**psmc3 (26S proteasome regulatory subunit 6A) in Xenopus tropicalis**

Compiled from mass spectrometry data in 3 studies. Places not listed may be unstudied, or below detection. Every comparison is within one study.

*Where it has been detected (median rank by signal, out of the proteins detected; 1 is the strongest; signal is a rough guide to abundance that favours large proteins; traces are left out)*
embryo [#220 of 1900 (1 study)]
toe tip [#1400 of 2300 (1 study)]

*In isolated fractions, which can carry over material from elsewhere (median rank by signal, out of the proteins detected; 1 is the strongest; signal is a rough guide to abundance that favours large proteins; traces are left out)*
skin, stratum corneum [#270 of 1200 (1 study)]